## ATP synthase F(1) complex subunit epsilon, mitochondrial (ATP5F1E) in Homo sapiens

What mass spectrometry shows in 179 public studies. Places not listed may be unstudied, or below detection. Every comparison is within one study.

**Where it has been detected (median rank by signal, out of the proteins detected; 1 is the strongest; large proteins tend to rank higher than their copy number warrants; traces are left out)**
- induced hepatocytes	rank 140 of 5900 (1 study)
- myocardium	rank 120 of 2800 (1 study)
- motor cortex	rank 140 of 3000 (1 study)
- sensorimotor cortex	rank 160 of 3200 (1 study)
- telencephalic organoids	rank 230 of 5900 (1 study)
- interventricular septum	rank 230 of 5400 (1 study)
- bone marrow plasma cells	rank 210 of 3900 (1 study)
- middle temporal gyrus	rank 200 of 3200 (1 study)
- neurons	rank 280 of 5800 (1 study)
- left atrium	rank 280 of 5300 (1 study)
- left ventricle	rank 310 of 6100 (2 studies, 210 to 400)
- VL-17A cells	rank 310 of 6100 (1 study)
- double-positive cells	rank 340 of 5800 (1 study)
- heart	rank 260 of 3100 (2 studies, 100 to 420)
- Merkel cell carcinoma xenograft tumor (Homo sapiens with Mus musculus)	rank 540 of 11000 (1 study)
- entorhinal cortex	rank 390 of 4800 (1 study)
- frontal cortex	rank 430 of 5300 (2 studies, 150 to 710)
- perirhinal cortex	rank 420 of 4900 (1 study)
- thoracic aorta	rank 540 of 6800 (1 study)
- pericytes	rank 560 of 6500 (1 study)
- pericytes (Homo sapiens with Human immunodeficiency virus 1 with Severe acute respiratory syndrome coronavirus 2)	rank 600 of 6500 (1 study)
- parietal cortex	rank 480 of 3700 (1 study)
- pericytes (Homo sapiens with Severe acute respiratory syndrome coronavirus 2)	rank 640 of 6500 (1 study)
- CD4+ T cells	rank 550 of 4800 (2 studies)
- temporal cortex	rank 610 of 5300 (1 study)
- melanoma	rank 590 of 4800 (1 study)
- hippocampus	rank 550 of 4200 (3 studies, 390 to 1200)
- right atrium	rank 670 of 5200 (2 studies, 350 to 1000)
- skull	rank 540 of 3300 (1 study)
- thyroid	rank 440 of 2200 (1 study)
- CA1 region of hippocampus	rank 690 of 5300 (1 study)
- AMO-1 cells	rank 490 of 2600 (1 study)
- differentiated neural progenitor cells	rank 780 of 5900 (1 study)
- astrocytes (Homo sapiens with Human immunodeficiency virus 1 with Severe acute respiratory syndrome coronavirus 2)	rank 850 of 5600 (1 study)
- gingival fibroblasts (Homo sapiens with Human alphaherpesvirus 1)	rank 830 of 5200 (1 study)
- prefrontal cortex	rank 1100 of 8500 (1 study)
- cultured adipocytes	rank 920 of 6000 (1 study)
- Ishikawa cells	rank 990 of 6800 (1 study)
- RPMI 8226 cells	rank 480 of 1600 (1 study)
- substantia nigra	rank 880 of 5000 (2 studies, 390 to 1400)
- Huh7 cells (Homo sapiens with Severe acute respiratory syndrome coronavirus 2)	rank 1100 of 7600 (1 study)
- heart left ventricle	rank 720 of 3100 (3 studies, 200 to 3900)
- SCC-25 cells	rank 800 of 3300 (1 study)
- BE(2)-C cells	rank 1100 of 5400 (2 studies, 1000 to 1100)
- adrenal gland	rank 860 of 3600 (1 study)
- brainstem organoids	rank 790 of 3000 (1 study)
- MD55A3 cells	rank 1300 of 7700 (1 study)
- Huh7 cells	rank 1300 of 7200 (3 studies, 1100 to 1600)
- astrocytes (Homo sapiens with Severe acute respiratory syndrome coronavirus 2)	rank 1100 of 5600 (1 study)
- Purkinje cells	rank 880 of 3400 (1 study)
- Ramos cells	rank 1100 of 5500 (2 studies, 870 to 1400)
- HSC-6 cells	rank 870 of 3200 (1 study)
- temporal lobe	rank 940 of 3800 (1 study)
- Huh7 cells (Homo sapiens with MERS coronavirus)	rank 1300 of 6900 (1 study)
- 293T cells (Homo sapiens with Severe acute respiratory syndrome coronavirus 2)	rank 1400 of 7600 (1 study)
- OCI-AML3 cells	rank 1100 of 4300 (1 study)
- astrocytes	rank 1200 of 5600 (1 study)
- HepaRG cells	rank 770 of 2200 (1 study)
- OCI-AML2 cells	rank 1100 of 4400 (1 study)
- hepatocyte spheroids	rank 1000 of 3700 (1 study)
- 293T cells	rank 1500 of 7600 (1 study)
- gastric cancer cell lines	rank 1500 of 7500 (1 study)
- pancreatic islets	rank 1200 of 4700 (1 study)
- lung	rank 1300 of 5900 (4 studies, 500 to 3400)
- ovarian carcinoma	rank 1200 of 4400 (1 study)
- brain	rank 1200 of 4500 (2 studies, 610 to 1900)
- Kasumi-1 cells	rank 1300 of 4500 (1 study)
- LUHMES cells	rank 1300 of 4700 (2 studies, 910 to 1700)
- oral squamous cell carcinoma	rank 1300 of 4600 (1 study)
- monocytes	rank 1200 of 3900 (1 study)
- lung tumor	rank 1600 of 6800 (2 studies, 1400 to 1800)
- U937 cells	rank 1600 of 6400 (3 studies, 220 to 2600)
- pancreatic neuroendocrine neoplasm	rank 1600 of 7000 (1 study)
- choroid plexus organoids	rank 1600 of 6300 (1 study)
- lung adenocarcinoma cells	rank 1700 of 7100 (2 studies, 930 to 2600)
- blood platelets	rank 1100 of 2600 (2 studies, 620 to 1500)
- osteoblasts	rank 1700 of 7100 (1 study)
- low-grade serous ovarian carcinoma cell lines	rank 1600 of 5500 (1 study)
- LNCaP AI cells	rank 1800 of 6700 (1 study)
- T-ALL cells	rank 1800 of 7500 (1 study)
- HT-1080 cells	rank 2000 of 8500 (2 studies, 1800 to 2200)
- kidney cortex	rank 1700 of 6200 (1 study)
- saliva	rank 760 of 1200 (1 study)
- breast tumor	rank 1800 of 5700 (2 studies, 1100 to 2500)
- ovary	rank 1400 of 3600 (2 studies)
- dorsolateral prefrontal cortex	rank 1300 of 2800 (1 study)
- retina	rank 1500 of 4100 (2 studies, 680 to 2400)
- U-87 MG cells	rank 1800 of 5400 (2 studies, 910 to 2700)
- midbrain organoids	rank 2000 of 6300 (1 study)
- proximal tubular epithelial cells	rank 2000 of 6400 (1 study)
- breast	rank 2000 of 5900 (1 study)
- BPH1 cells	rank 1000 of 1600 (1 study)
- OCI cells	rank 1400 of 2900 (1 study)
- Capan-2 cells	rank 1900 of 4900 (1 study)
- kidney tubules	rank 2000 of 5000 (1 study)
- Huh7 cells (Homo sapiens with SARS coronavirus)	rank 2200 of 6500 (1 study)
- U1 cells (Homo sapiens with Human immunodeficiency virus 1)	rank 2300 of 6400 (1 study)
- HPNE cells	rank 2000 of 4900 (1 study)
- VCaP cells	rank 2400 of 7100 (1 study)
- MCF7 cells	rank 2200 of 5600 (6 studies, 140 to 4900)
- mesenchymal stem cells	rank 2400 of 6800 (1 study)
- WM-266-4 cells	rank 1500 of 2500 (1 study)
- OKF6/TERT1 cells	rank 1900 of 4100 (1 study)
- MDA-MB-231 cells	rank 2200 of 5700 (9 studies, middle half 1700 to 2600)
- iPSC-derived astrocytes (Homo sapiens with JC polyomavirus)	rank 2600 of 7600 (1 study)
- LNCaP-abl cells	rank 1300 of 1900 (1 study)
- esophagus	rank 2000 of 4100 (2 studies, 430 to 3500)
- GSC456 glioblastoma stem cells	rank 2600 of 7000 (1 study)
- luminal progenitor cells	rank 2400 of 5800 (1 study)
- uterine fluid	rank 1500 of 2400 (1 study)
- BJ-5ta cells	rank 2700 of 6400 (1 study)
- sonicate fluid	rank 1800 of 2700 (1 study)
- BT-549 cells	rank 2600 of 6100 (2 studies, 1200 to 4100)
- 3D bone model	rank 2000 of 3300 (1 study)
- THP-1 macrophages	rank 2500 of 5100 (2 studies, 1400 to 3600)
- osteosarcoma cells	rank 2900 of 7100 (1 study)
- placental villi (Homo sapiens with Zika virus)	rank 2000 of 3200 (1 study)
- A549-ACE2 cells	rank 2800 of 6300 (1 study)
- bone marrow mesenchymal stem cells	rank 3000 of 7100 (1 study)
- SeAx cells	rank 2100 of 3500 (1 study)
- pleura	rank 2700 of 5500 (1 study)
- KBM-7 cells	rank 3100 of 7500 (1 study)
- ovarian clear cell carcinoma cells	rank 2800 of 6100 (1 study)
- kidney organoids	rank 2200 of 3500 (1 study)
- HPAF-II cells	rank 2600 of 4900 (1 study)
- MDA-MB-468 cells	rank 3000 of 6700 (1 study)
- placental villi	rank 2100 of 3200 (1 study)
- A549-ACE2 cells (Homo sapiens with Severe acute respiratory syndrome coronavirus 2)	rank 2900 of 6300 (1 study)
- OVCAR-8 cells	rank 2900 of 6000 (1 study)
- dermal microvascular endothelial cells	rank 3100 of 6700 (2 studies, 2400 to 3800)
- metastatic pancreatic ductal adenocarcinoma tumor	rank 3200 of 7000 (1 study)
- Hs 578T cells	rank 2900 of 5600 (2 studies, 2400 to 3400)
- mammary epithelial and breast cancer cell lines	rank 2500 of 4300 (1 study)
- iPSC-derived microglia	rank 3100 of 6500 (1 study)
- giant cell tumor of bone cells	rank 3300 of 7000 (1 study)
- Ewing sarcoma xenograft tumors (Homo sapiens with Mus musculus)	rank 3000 of 5600 (1 study)
- A673 cells	rank 3200 of 6300 (1 study)
- A549 cells	rank 3400 of 7100 (4 studies, 1800 to 4700)
- THP-1 macrophages (Homo sapiens with Vaccinia virus)	rank 3400 of 7200 (1 study)
- MCF7 and T47D cells	rank 3500 of 7400 (1 study)
- synovial membrane	rank 3500 of 7000 (1 study)
- A549-hACE2 cells	rank 3400 of 6700 (1 study)
- A549-hACE2 cells (Homo sapiens with Severe acute respiratory syndrome coronavirus 2)	rank 3400 of 6700 (1 study)
- kidney tubular epithelial cells	rank 4100 of 9200 (1 study)
- MOLT-4 cells	rank 3100 of 5000 (1 study)
- mesangial cells	rank 3700 of 6800 (1 study)
- hTERT RPE-1 cells	rank 3900 of 7100 (1 study)
- MRC-5 cells (Homo sapiens with Simian adenovirus Y25 with Severe acute respiratory syndrome coronavirus 2)	rank 3500 of 5900 (1 study)
- MRC-5 cells	rank 3600 of 5900 (1 study)
- Caco-2 cells (Homo sapiens with Severe acute respiratory syndrome coronavirus 2)	rank 3400 of 5200 (1 study)
- HFFF-TERT fibroblasts (Homo sapiens with Vaccinia virus)	rank 3700 of 5800 (1 study)
- HFFF-TERT fibroblasts	rank 3700 of 5700 (1 study)
- NALM-6 cells	rank 4500 of 8100 (1 study)
- N/TERT-1 keratinocytes	rank 4200 of 6900 (1 study)
- tumor	rank 4000 of 6200 (1 study)
- BT-20 cells	rank 4700 of 8100 (1 study)
- cervical squamous cell carcinoma cells	rank 4200 of 6300 (1 study)
- ARPE-19 cells	rank 4800 of 8300 (1 study)
- Hep3B2.1-7 cells	rank 4300 of 6600 (1 study)
- iPSC-derived neuronal cells	rank 4800 of 7600 (1 study)
- fibroblasts	rank 4700 of 7300 (1 study)
- fibroblasts (Homo sapiens with Murine respirovirus)	rank 4900 of 7300 (1 study)

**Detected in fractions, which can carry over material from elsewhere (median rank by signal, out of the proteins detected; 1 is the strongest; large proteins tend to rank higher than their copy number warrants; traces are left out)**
- K562 cells, mitochondria	rank 250 of 3100 (1 study)
- HCT116 cells, mitochondria	rank 260 of 1900 (2 studies, 250 to 270)
- HEK293 cells, nucleoplasm	rank 360 of 3400 (1 study)
- NCCIT cells, membranes	rank 480 of 3400 (1 study)
- liver, RIPA-soluble fraction	rank 500 of 2200 (1 study)
- Huh7 cells, cytoplasm	rank 1700 of 5700 (1 study)

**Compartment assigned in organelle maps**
- mitochondrion	MRC-5 cells, fibroblasts, HFFF2 cells, HEK293 cells, THP-1 cells, A549 cells

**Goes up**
- HIV-1 and SARS-CoV-2 co-infection vs mock — primary human brain astrocytes cultured from healthy cortical tissue — 1.5× (n=3)
- rosiglitazone vs solvent control — adipocytes differentiated in culture from stromal vascular fraction cells of human subcutaneous adipose tissue — 8× (n=7)
- Ngn2-induced neurons (18 days) vs hiPSCs — human hiPSC-derived Ngn2-induced neurons vs human hiPSCs — 1.7× (n=2)
- day 1 vs day 0 of neuronal differentiation — H9 human embryonic stem cells differentiating into induced neurons by NGN2 induction — 1.8× (n=2)
- day 2 vs day 0 of neuronal differentiation — H9 human embryonic stem cells differentiating into induced neurons by NGN2 induction — 1.7× (n=2)
- day 4 vs day 0 of neuronal differentiation — H9 human embryonic stem cells differentiating into induced neurons by NGN2 induction — 1.9× (n=2)
- day 6 vs day 0 of neuronal differentiation — H9 human embryonic stem cells differentiating into induced neurons by NGN2 induction — 1.7× (n=2); this study has 7 more such comparisons
- day 17 of differentiation vs day 0 — human induced pluripotent stem cells differentiated into keratinocytes in culture — 1.7× (n=5)
- radioresistant vs parental (radiosensitive) — human MDA-MB-231 triple-negative breast cancer cells — 1.6× (n=3)
- 5 uM brequinar (24 h) vs DMSO — human PaTu-8988T pancreatic cancer cells — 1.4× (n=3)
- long-term endurance training vs untrained, in men — vastus lateralis skeletal muscle of adult men — 1.4× (n=9)
- MVA infection (12 h) vs mock-infected (12 h) — PMA-differentiated human THP-1 macrophages — 1.4× (n=2)
- MVA infection with cytosine arabinoside (12 h) vs mock-infected (12 h) — PMA-differentiated human THP-1 macrophages — 1.3× (n=2)

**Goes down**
- STM METTL3 inhibitor vs DMSO — secreted proteins in conditioned medium of cultured human cells — 1.5× (n=4)
- passage 0 vs day 17 of differentiation — human induced pluripotent stem cells differentiated into keratinocytes in culture — 4.6× (n=5)
- co-culture with neural progenitor cells vs spheroids alone — human MCF-7 breast cancer cells FACS-sorted from 3D spheroids — 1.4× (n=4)
- 2 days after wounding vs 1 day after wounding — full-thickness skin biopsies from leg wounds of healthy older adults — 2× (n=14)
- 7 days after wounding vs 1 day after wounding — full-thickness skin biopsies from leg wounds of healthy older adults — 2.2× (n=14)
- SW620 vs SW480 cells — human SW620 colorectal adenocarcinoma cells vs human SW480 colorectal adenocarcinoma cells — 1.3× (n=3)
- reconditioning with whole blood vs decellularized — tissue-engineered human veins — 1.4× (n=15)

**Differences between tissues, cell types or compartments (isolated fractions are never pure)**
- hSYN1::dTomato+ neurons vs SOX2::EGFP+ progenitors at day 40 — Homo sapiens — 1.9× higher (n=3)
- hSYN1::dTomato+ neurons vs SOX2::EGFP+ progenitors at day 60 — Homo sapiens — 1.4× higher (n=3)

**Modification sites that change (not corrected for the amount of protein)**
- K21 acetylation (P56381): HDAC3 knockout with catalytically inactive HDAC3 vs wild type — human HAP1 cells — 1.4× lower (n=3)